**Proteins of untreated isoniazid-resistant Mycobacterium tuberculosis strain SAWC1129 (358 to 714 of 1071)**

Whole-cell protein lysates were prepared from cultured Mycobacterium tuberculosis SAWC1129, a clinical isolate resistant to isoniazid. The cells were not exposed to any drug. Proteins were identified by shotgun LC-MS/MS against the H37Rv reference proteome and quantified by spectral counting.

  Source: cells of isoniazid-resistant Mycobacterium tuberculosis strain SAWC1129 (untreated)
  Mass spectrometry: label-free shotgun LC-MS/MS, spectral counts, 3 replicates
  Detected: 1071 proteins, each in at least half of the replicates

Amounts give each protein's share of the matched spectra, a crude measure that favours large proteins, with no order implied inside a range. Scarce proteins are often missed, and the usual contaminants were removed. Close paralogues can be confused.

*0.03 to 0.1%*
Gene or accession	Protein id	Protein name
acsA	P9WQD1	Acetyl-coenzyme A synthetase
adhE1	CCP42888	Probable zinc-type alcohol dehydrogenase (E subunit) AdhE1
aldC	CCP45659	Probable aldehyde dehydrogenase AldC
alr	P9WQA9	Alanine racemase
amiA1	CCP46124	Possible N-acyl-L-amino acid amidohydrolase AmiA1 (N-acyl-L-amino acid aminohydrolase)
apeB	P9WHT1	Probable M18 family aminopeptidase 2
arcA	P9WQ05	Arginine deiminase
argB	P9WQ01	Acetylglutamate kinase
argC	P9WPZ9	N-acetyl-gamma-glutamyl-phosphate reductase
argF	P9WIT9	Ornithine carbamoyltransferase
argG	P9WPW7	Argininosuccinate synthase
argS	P9WFW5	Arginine--tRNA ligase
aroA	P9WPY5	3-phosphoshikimate 1-carboxyvinyltransferase
aroC	P9WPY1	Chorismate synthase
ask	P9WPX3	Aspartokinase
aspS	P9WFW3	Aspartate--tRNA(Asp/Asn) ligase
atpFH	P9WPV3	ATP synthase subunit b-delta
bagA	P9WKX5	ATPase BagA
bagB	I6Y498	ATPase BagB
bcp	P9WIE1	Putative peroxiredoxin Rv2521
bioA	P9WQ81	Adenosylmethionine-8-amino-7-oxononanoate aminotransferase
bkdB	P9WIS1	3-methyl-2-oxobutanoate dehydrogenase subunit beta
bkdC	O06159	Dihydrolipoyllysine-residue acyltransferase component of branched-chain alpha-ketoacid dehydrogenase complex
carB	P9WPK3	Carbamoyl phosphate synthase large chain
carD	P9WJG3	RNA polymerase-binding transcription factor CarD
CCP42766	CCP42766	Possible oxidoreductase
CCP42791	CCP42791	Probable oxidoreductase
CCP43003	CCP43003	Conserved protein
CCP43061	CCP43061	Possible dehydrogenase/reductase
CCP43170	CCP43170	Probable dehydrogenase/reductase
CCP43199	CCP43199	Conserved protein
CCP43267	CCP43267	Conserved protein
CCP43284	CCP43284	Conserved protein
CCP43314	CCP43314	Probable transcriptional regulatory protein (possibly ArsR-family)
CCP43353	CCP43353	Unknown protein
CCP43431	CCP43431	Putative ferredoxin reductase
CCP43566	CCP43566	Transcriptional regulatory protein
CCP43706	CCP43706	Possible magnesium chelatase
CCP43807	CCP43807	Conserved protein
CCP43947	CCP43947	Conserved protein
CCP44001	CCP44001	Probable short-chain type dehydrogenase/reductase
CCP44163	CCP44163	Probable transcriptional regulatory protein
CCP44222	CCP44222	Probable conserved ATP-binding protein ABC transporter
CCP44225	CCP44225	Conserved protein
CCP44260	CCP44260	Conserved protein
CCP44391	CCP44391	Probable nonspecific lipid-transfer protein
CCP44547	CCP44547	Conserved protein
CCP44641	CCP44641	Conserved protein
CCP44649	CCP44649	Conserved hypothetical protein
CCP44686	CCP44686	Conserved protein
CCP44711	CCP44711	Conserved protein
CCP44827	CCP44827	Conserved protein
CCP44834	CCP44834	Conserved protein
CCP45032	CCP45032	Possible flavoprotein
CCP45303	CCP45303	Probable short-chain type dehydrogenase/reductase
CCP45314	CCP45314	Possible conserved membrane protein
CCP45326	CCP45326	Probable amino acid decarboxylase
CCP45362	CCP45362	Long conserved protein
CCP45497	CCP45497	Conserved hypothetical protein
CCP45512	CCP45512	Conserved alanine and leucine rich protein
CCP45519	CCP45519	Possible conserved transmembrane alanine and glycine rich protein
CCP45529	CCP45529	Conserved alanine and arginine rich protein
CCP45550	CCP45550	Conserved protein
CCP45759	CCP45759	Conserved protein
CCP45855	CCP45855	Conserved protein
CCP45884	CCP45884	Conserved protein
CCP45888	CCP45888	Conserved protein
CCP45909	CCP45909	Conserved protein
CCP46020	CCP46020	Conserved protein
CCP46088	CCP46088	Conserved protein
CCP46189	CCP46189	Possible oxidoreductase
CCP46190	CCP46190	Conserved protein
CCP46285	CCP46285	Conserved protein
CCP46294	CCP46294	Conserved protein
CCP46307	CCP46307	Probable short-chain type dehydrogenase/reductase
CCP46332	CCP46332	Conserved protein
CCP46341	CCP46341	Unknown protein
CCP46350	CCP46350	Unknown protein
CCP46474	CCP46474	Conserved hypothetical protein
CCP46544	CCP46544	Conserved protein
CCP46553	CCP46553	Possible dehydrogenase
CCP46557	CCP46557	Conserved hypothetical protein
CCP46574	CCP46574	Conserved protein
CCP46582	CCP46582	Conserved protein
CCP46645	CCP46645	Possible acyltransferase
CCP46658	CCP46658	Probable dehydrogenase
CCP46679	CCP46679	Conserved protein
cdd	P9WPH3	Cytidine deaminase
cinA	P9WPE3	CinA-like protein
citA	P9WPD3	Putative citrate synthase 2
citE	P9WPE1	Citrate lyase subunit beta-like protein
clpP2	P9WPC3	ATP-dependent Clp protease proteolytic subunit 2
clpX	P9WPB9	ATP-dependent Clp protease ATP-binding subunit ClpX
cmaA1	P9WPB7	Cyclopropane mycolic acid synthase 1
coaX	P9WPA1	Type III pantothenate kinase
ctpC	P9WPT5	Manganese-exporting P-type ATPase
ctpI	P9WPS5	Probable cation-transporting ATPase I
ctpV	P9WPS3	Probable copper-exporting P-type ATPase V
cwsA	P9WJF3	Cell wall synthesis protein CwsA
cyp142	P9WPL5	Steroid C26-monooxygenase
cysM	P9WP53	O-phosphoserine sulfhydrylase
cysS	P9WFW1	Cysteine--tRNA ligase
dapA	P9WP25	4-hydroxy-tetrahydrodipicolinate synthase
dapC	P9WPZ5	Probable N-succinyldiaminopimelate aminotransferase DapC
dgt	P9WNY7	Deoxyguanosinetriphosphate triphosphohydrolase-like protein
dhaA	P9WMR9	Haloalkane dehalogenase 3
dhmA2	P9WMS1	Haloalkane dehalogenase 2
dnaA	P9WNW3	Chromosomal replication initiator protein DnaA
dnaJ1	P9WNV9	Chaperone protein DnaJ 1
dop	P9WNU9	Pup deamidase/depupylase
dprE1	P9WJF1	Decaprenylphosphoryl-beta-D-ribose oxidase
eccA3	P9WPI3	ESX-3 secretion system protein EccA3
echA1	CCP42950	Probable enoyl-CoA hydratase EchA1 (enoyl hydrase) (unsaturated acyl-CoA hydratase) (crotonase)
echA14	P9WNN5	Probable enoyl-CoA hydratase EchA14
echA19	O53561	Enoyl-CoA hydratase EchA19
echA2	CCP43187	enoyl-CoA hydratase EchA2 (enoyl hydrase) (unsaturated acyl-CoA hydratase) (crotonase)
echA7	CCP43720	Probable enoyl-CoA hydratase EchA7 (enoyl hydrase) (unsaturated acyl-CoA hydratase) (crotonase)
echA9	CCP43822	Possible enoyl-CoA hydratase EchA9 (enoyl hydrase) (unsaturated acyl-CoA hydratase) (crotonase)
eis	P9WFK7	N-acetyltransferase Eis
embR	P9WGJ9	Transcriptional regulatory protein EmbR
ephD	P9WGS3	Probable oxidoreductase EphD
ephG	O33283	Epoxide hydrolase EphG
espE	P9WJD3	ESX-1 secretion-associated protein EspE
espG1	P96210	ESX-1 secretion-associated protein EspG1
espI	P9WJC5	ESX-1 secretion-associated protein EspI
espJ	P9WJC3	ESX-1 secretion-associated protein EspJ
esxC	P9WNI1	ESAT-6-like protein EsxC
fadA4	P9WG69	Probable acetyl-CoA acetyltransferase
fadA6	I6XHJ3	Steroid 3-ketoacyl-CoA thiolase FadA6
fadB4	CCP45952	Probable NADPH quinone oxidoreductase FadB4 (NADPH:quinone reductase) (zeta-crystallin)
fadB5	CCP44679	Possible oxidoreductase FadB5
fadD14	CCP43809	Probable medium chain fatty-acid-CoA ligase FadD14 (fatty-acid-CoA synthetase) (fatty-acid-CoA synthase)
fadD15	O53521	Long-chain-fatty-acid--CoA ligase FadD15
fadD26	P9WQ43	Long-chain-fatty-acid--AMP ligase FadD26
fadD29	P95141	4-hydroxyphenylalkanoate adenylyltransferase
fadD6	O05307	Medium/long-chain-fatty-acid--CoA ligase FadD6
fadE16	CCP44444	Possible acyl-CoA dehydrogenase FadE16
fadE19	CCP45294	Possible acyl-CoA dehydrogenase FadE19 (MMGC)
fadE21	CCP45588	Probable acyl-CoA dehydrogenase FadE21
fadE23	CCP45951	Probable acyl-CoA dehydrogenase FadE23
fadE24	CCP45950	Probable acyl-CoA dehydrogenase FadE24
fadE8	CCP43415	Probable acyl-CoA dehydrogenase FadE8
fbpB	P9WQP1	Diacylglycerol acyltransferase/mycolyltransferase Ag85B
fgd1	P9WNE1	F420-dependent glucose-6-phosphate dehydrogenase
folD	P9WG81	Bifunctional protein FolD
ftsE	O05779	Cell division ATP-binding protein FtsE
ftsZ	P9WN95	Cell division protein FtsZ
gabD2	P9WNX7	Putative succinate-semialdehyde dehydrogenase [NADP(+)] 2
gadB	CCP46254	Probable glutamate decarboxylase GadB
gatA	P9WQA1	Glutamyl-tRNA(Gln) amidotransferase subunit A
gcvP	P9WN53	Probable glycine dehydrogenase (decarboxylating)
gcvT	P9WN51	Aminomethyltransferase
glf	P9WIQ1	UDP-galactopyranose mutase
glfT2	O53585	Galactofuranosyltransferase GlfT2
glgE	P9WQ17	Alpha-1,4-glucan:maltose-1-phosphate maltosyltransferase
glnB	P9WN31	Nitrogen regulatory protein P-II
glnE	P9WN27	Bifunctional glutamine synthetase adenylyltransferase/adenylyl-removing enzyme
glpK	P9WPK1	Glycerol kinase
gltD	P9WN19	Glutamate synthase [NADPH] small chain
gnd1	CCP44610	Probable 6-phosphogluconate dehydrogenase Gnd1
gnd2	CCP43876	Probable 6-phosphogluconate dehydrogenase,decarboxylating Gnd2
gpmA	P9WIC9	2,3-bisphosphoglycerate-dependent phosphoglycerate mutase
guaA	P9WMS7	GMP synthase [glutamine-hydrolyzing]
guaB	P9WKI7	Inosine-5'-monophosphate dehydrogenase
guaB3	P9WKI5	Uncharacterized oxidoreductase Rv3410c
hemD	CCP43248	Probable uroporphyrin-III C-methyltransferase HemD (uroporphyrinogen III methylase) (urogen III methylase) (SUMT) (urogen III methylase) (UROM)
hisD	P9WNW9	Histidinol dehydrogenase
hisN	P95189	Histidinol-phosphatase
hom	P9WPX1	Homoserine dehydrogenase
hsp	CCP42980	Heat shock protein Hsp (heat-stress-induced ribosome-binding protein A)
htdX	O53664	3-hydroxyacyl-thioester dehydratase X
htrA1	O06291	Probable serine protease HtrA1
ideR	P9WMH1	Iron-dependent repressor IdeR
ileS	P9WFV3	Isoleucine--tRNA ligase
ilvA	P9WG95	L-threonine dehydratase biosynthetic IlvA
ilvG	P9WG39	Acetolactate synthase large subunit IlvG
infA	P9WKK3	Translation initiation factor IF-1
infC	P9WKJ9	Translation initiation factor IF-3
iniA	P9WJ99	Isoniazid-induced protein IniA
ispF	P9WKG5	2-C-methyl-D-erythritol 2,4-cyclodiphosphate synthase
ispG	P9WKG3	4-hydroxy-3-methylbut-2-en-1-yl diphosphate synthase (flavodoxin)
kdc	P9WG37	Alpha-keto-acid decarboxylase
korB	O53181	2-oxoglutarate oxidoreductase subunit KorB
kshA	P71875	3-ketosteroid-9-alpha-monooxygenase, oxygenase component
leuA	P9WQB3	2-isopropylmalate synthase
lexA	P9WHR7	LexA repressor
ligA	P9WNV1	DNA ligase A
lipM	Q50681	Probable carboxylic ester hydrolase LipM
lipN	P95125	Carboxylic ester hydrolase LipN
lpqE	P9WK63	Putative lipoprotein LpqE
lsr2	P9WIP7	Nucleoid-associated protein Lsr2
lysS1	P9WFU9	Lysine--tRNA ligase 1
mabA	P9WGT3	3-oxoacyl-[acyl-carrier-protein] reductase MabA
manA	CCP46074	Probable mannose-6-phosphate isomerase ManA (phosphomannose isomerase) (phosphomannoisomerase) (PMI) (phosphohexoisomerase) (phosphohexomutase)
map-1	P9WK21	Methionine aminopeptidase 1
mkl	P9WQL5	Probable ribonucleotide transport ATP-binding protein mkl
mmaA1	P9WPB1	Mycolic acid methyltransferase MmaA1
mmpL3	P9WJV5	Trehalose monomycolate exporter MmpL3
mmsA	CCP43499	Probable methylmalonate-semialdehyde dehydrogenase MmsA (methylmalonic acid semialdehyde dehydrogenase) (MMSDH)
moaC2	P9WJR7	Cyclic pyranopterin monophosphate synthase 2
moaC3	P9WJR5	Cyclic pyranopterin monophosphate synthase 3
moeA1	P9WJQ7	Molybdopterin molybdenumtransferase 1
moeZ	P9WMN7	Probable adenylyltransferase/sulfurtransferase MoeZ
moxR2	CCP46516	Probable methanol dehydrogenase transcriptional regulatory protein MoxR2
mpa	P9WQN5	Proteasome-associated ATPase
mpt83	P9WNF3	Cell surface glycolipoprotein MPT83
mraZ	P9WJN9	Transcriptional regulator MraZ
mrp	P9WJN7	Iron-sulfur cluster carrier protein
mrr	CCP45322	Probable restriction system protein Mrr
mshB	P9WJN3	1D-myo-inositol 2-acetamido-2-deoxy-alpha-D-glucopyranoside deacetylase
mshC	P9WJM9	L-cysteine:1D-myo-inositol 2-amino-2-deoxy-alpha-D-glucopyranoside ligase
mtb12	P9WIN7	Low molecular weight antigen MTB12
mtcA1	P9WPJ7	Beta-carbonic anhydrase 1
mtr	P9WHH3	Mycothione reductase
murE	P9WJL3	UDP-N-acetylmuramoyl-L-alanyl-D-glutamate--2,6-diaminopimelate ligase
murF	P9WJL1	UDP-N-acetylmuramoyl-tripeptide--D-alanyl-D-alanine ligase
nrdB	P9WH69	R2-like ligand binding oxidase
nrdF1	P9WH73	Ribonucleoside-diphosphate reductase subunit beta nrdF1
nrdF2	P9WH71	Ribonucleoside-diphosphate reductase subunit beta nrdF2
nrdZ	P9WH77	Vitamin B12-dependent ribonucleoside-diphosphate reductase
nrnA	P71615	Bifunctional oligoribonuclease and PAP phosphatase NrnA
nusA	P9WIV3	Transcription termination/antitermination protein NusA
otsA	P9WN11	Trehalose-6-phosphate synthase
pafA	P9WNU7	Pup--protein ligase
parB	P9WIJ9	Probable chromosome-partitioning protein ParB
pepA	CCP42850	Probable serine protease PepA (serine proteinase) (MTB32A)
pepD	O53896	Serine protease PepD
pfkA	P9WID7	ATP-dependent 6-phosphofructokinase
pgl	P9WQP5	6-phosphogluconolactonase
pgmA	CCP45877	Probable phosphoglucomutase PgmA (glucose phosphomutase) (PGM)
pheA	P9WIC3	Prephenate dehydratase
phoP	CCP43504	Possible two component system response transcriptional positive regulator PhoP
php	P9WHN9	Phosphotriesterase homology protein
pknG	P9WI73	Serine/threonine-protein kinase PknG
pks1	P96285	Putative inactive phenolphthiocerol synthesis polyketide synthase type I Pks1
pks11	P9WPF3	Methyl-branched alkylpyrone synthesis polyketide synthase-like Pks11
pks16	O05598	Putative ligase Rv1013
pks5	O53901	Mycocerosic acid synthase-like polyketide synthase
pmmA	CCP46076	Probable phosphomannomutase PmmA (PMM) (phosphomannose mutase)
polA	P9WNU5	DNA polymerase I
PPE68	P9WHW9	PPE family immunomodulator PPE68
ppk	P9WHV9	Polyphosphate kinase
ppk2	O05877	GDP-polyphosphate phosphotransferase
ppsD	P9WQE3	Phenolphthiocerol/phthiocerol polyketide synthase subunit D
prrA	P9WGM1	Transcriptional regulatory protein PrrA
pstS2	P9WGT9	Phosphate-binding protein PstS 2
ptrBb	CCP43529	Probable protease II PtrBb
purA	P9WHN3	Adenylosuccinate synthetase
purB	CCP43524	Probable adenylosuccinate lyase PurB (adenylosuccinase) (ASL) (ASASE)
purH	P9WHM7	Bifunctional purine biosynthesis protein PurH
purK	P9WHL9	N5-carboxyaminoimidazole ribonucleotide synthase
purL	P9WHL7	Phosphoribosylformylglycinamidine synthase subunit PurL
purM	CCP43557	Probable phosphoribosylformylglycinamidine CYCLO-ligase PurM (AIRS) (phosphoribosyl-aminoimidazole synthetase) (air synthase)
purT	CCP43119	
pyrH	P9WHK5	Uridylate kinase
qcrA	P9WH23	Cytochrome bc1 complex Rieske iron-sulfur subunit
qor	CCP44213	Probable quinone reductase Qor (NADPH:quinone reductase) (zeta-crystallin homolog protein)
rbpA	P9WHJ5	RNA polymerase-binding protein RbpA
regX3	P9WGL9	Sensory transduction protein RegX3
ribD	CCP45469	
rmlB	P9WN65	dTDP-glucose 4,6-dehydratase
rph	P9WGZ7	Ribonuclease PH
rplI	P9WH79	Large ribosomal subunit protein bL9
rplM	P9WHE1	Large ribosomal subunit protein uL13
rplR	P9WHD1	Large ribosomal subunit protein uL18
rplT	P9WHC5	Large ribosomal subunit protein bL20
rplU	P9WHC3	Large ribosomal subunit protein bL21
rplV	P9WHC1	Large ribosomal subunit protein uL22
rplW	P9WHB9	Large ribosomal subunit protein uL23
rpmF	P9WH99	Large ribosomal subunit protein bL32
rpsE	P9WH33	Small ribosomal subunit protein uS5
rpsF	P9WH31	Small ribosomal subunit protein bS6
rpsI	P9WH25	Small ribosomal subunit protein uS9
rpsJ	P9WH67	Small ribosomal subunit protein uS10
rpsK	P9WH65	Small ribosomal subunit protein uS11
rpsM	P9WH61	Small ribosomal subunit protein uS13
rpsO	P9WH55	Small ribosomal subunit protein uS15
rpsQ	P9WH51	Small ribosomal subunit protein uS17
rpsR1	P9WH49	Small ribosomal subunit protein bS18A
Rv0187	O07431	Catechol O-methyltransferase
Rv0250c	O53672	Uncharacterized protein Rv0250c
Rv0281	P9WFI9	Putative S-adenosyl-L-methionine-dependent methyltransferase Rv0281
Rv0313	P9WL03	Uncharacterized protein Rv0313
Rv0433	P9WPK9	Putative glutamate--cysteine ligase 2
Rv0458	P9WNY1	Probable aldehyde dehydrogenase
Rv0484c	P9WGR5	Uncharacterized oxidoreductase Rv0484c
Rv0497	P9WKU3	Uncharacterized protein Rv0497
Rv0504c	P9WFK3	UPF0336 protein Rv0504c
Rv0569	P9WM83	Uncharacterized protein Rv0569
Rv0571c	P9WHK1	Putative phosphoribosyl transferase Rv0571c
Rv0634A	P9WKS5	Uncharacterized protein Rv0634A
Rv0647c	P9WQI1	Uncharacterized protein Rv0647c
Rv0654	P9WPR5	Carotenoid cleavage oxygenase
Rv0731c	P9WFI5	Putative S-adenosyl-L-methionine-dependent methyltransferase Rv0731c
Rv0738	P9WKS3	Uncharacterized protein Rv0738
Rv0795	P9WKH5	Insertion element IS6110 uncharacterized 12.0 kDa protein
Rv0940c	P9WKP1	Uncharacterized protein Rv0940c
Rv1461	P9WFP7	Iron-sulfur cluster assembly SufBD family protein Rv1461
Rv1462	P9WFP5	Iron-sulfur cluster assembly SufBD family protein Rv1462
Rv1488	P9WPR9	Uncharacterized protein Rv1488
Rv1507c	P9WLW5	Uncharacterized protein Rv1507c
Rv1546	P9WLU7	Uncharacterized protein Rv1546
Rv1703c	L0TAD5	Probable O-methyltransferase Rv1703c
Rv1738	P9WLS3	Uncharacterized protein Rv1738
Rv1812c	P9WJJ1	NADH dehydrogenase-like protein Rv1812c
Rv1899c	P9WK29	Uncharacterized protein Rv1899c
Rv2003c	P9WJZ5	Uncharacterized protein Rv2003c
Rv2004c	P9WLN3	Uncharacterized protein Rv2004c
Rv2005c	P9WLN1	Universal stress protein Rv2005c
Rv2028c	P9WFD9	Universal stress protein Rv2028c
Rv2074	P9WLL7	F420H(2)-dependent biliverdin reductase
Rv2140c	P9WFN1	UPF0098 protein Rv2140c
Rv2148c	P9WFQ7	Pyridoxal phosphate homeostasis protein
Rv2228c	P9WLH5	Bifunctional protein Rv2228c
Rv2230c	P9WFM1	GTP cyclohydrolase 1 type 2 homolog
Rv2258c	O53532	S-adenosylmethionine-dependent methyltransferase Rv2258c
Rv2294	P9WQ83	Putative cystathionine beta-lyase
Rv2305	P9WLD1	Uncharacterized protein Rv2305
Rv2345	P9WFJ5	UPF0603 protein Rv2345
Rv2402	P71741	Trehalase
Rv2411c	P9WLA9	Uncharacterized protein Rv2411c
Rv2449c	O53176	Putative trans-acting enoyl reductase Rv2449c
Rv2567	P9WL97	Uncharacterized protein Rv2567
Rv2632c	P9WL61	Uncharacterized protein Rv2632c
Rv2895c	P9WL31	Uncharacterized protein Rv2895c
Rv2993c	I6Y276	Protein Rv2993c
Rv3292	P9WL01	2-oxoadipate dioxygenase/decarboxylase
Rv3479	O06342	Uncharacterized membrane protein Rv3479
Rv3633	P9WI89	Uncharacterized protein Rv3633
Rv3788	P9WKW7	Uncharacterized protein Rv3788
serB2	O53289	Phosphoserine phosphatase SerB2
sigA	P9WGI1	RNA polymerase sigma factor SigA
smc	P9WGF3	Chromosome partition protein Smc
sodC	P9WGE9	Superoxide dismutase [Cu-Zn]
TB18.5	CCP42890	Conserved protein TB18.5
TB9.4	CCP46024	Conserved protein TB9.4
tesA	P9WQD5	Thioesterase TesA
tesB1	CCP44382	Probable acyl-CoA thioesterase II TesB1
tesB2	CCP45402	Probable acyl-CoA thioesterase II TesB2 (TEII)
tgs1	P9WKC9	Probable diacyglycerol O-acyltransferase tgs1
tgs3	P9WKC5	Probable diacyglycerol O-acyltransferase tgs3
tgs4	P9WKC3	Probable diacyglycerol O-acyltransferase Tgs4
thiC	P9WG79	Phosphomethylpyrimidine synthase
thrS	P9WFT5	Threonine--tRNA ligase
tpiA	P9WG43	Triosephosphate isomerase
treS	P9WQ19	Trehalose synthase/amylase TreS
trpS	P9WFT3	Tryptophan--tRNA ligase
trxB	P9WHH1	Thioredoxin reductase
vapC10	P9WFA7	Ribonuclease VapC10
whiA	P9WF45	Probable cell division protein WhiA
zmp1	CCP42926	Probable zinc metalloprotease Zmp1

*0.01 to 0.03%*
Id	Description
CCP43673	Conserved protein
CCP45867	Possible transcriptional regulatory protein (probably TetR-family)
CCP46130	Conserved protein
dapB	4-hydroxy-tetrahydrodipicolinate reductase
fabG3	3-alpha-(or 20-beta)-hydroxysteroid dehydrogenase
fadE22	Probable acyl-CoA dehydrogenase FadE22